**Calreticulin (A0A2L1FDS6) in Ixodes ricinus**

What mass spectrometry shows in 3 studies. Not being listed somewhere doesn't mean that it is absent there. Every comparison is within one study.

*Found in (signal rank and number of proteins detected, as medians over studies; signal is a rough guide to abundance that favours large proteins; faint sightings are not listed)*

  midgut: no. 69 of 800 (3 studies, 60 to 110)

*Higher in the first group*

  midgut of adult female Ixodes ricinus ticks | 1 day of feeding vs unfed | 2.9× (n=3)
  midgut of adult female Ixodes ricinus ticks | 3 days of feeding vs unfed | 4.4× (n=3)
  midgut of adult female Ixodes ricinus ticks | 5 days of feeding vs unfed | 11× (n=3)
  midgut of adult female Ixodes ricinus ticks | 4 days after detachment vs unfed | 11× (n=3); this study has 2 more such comparisons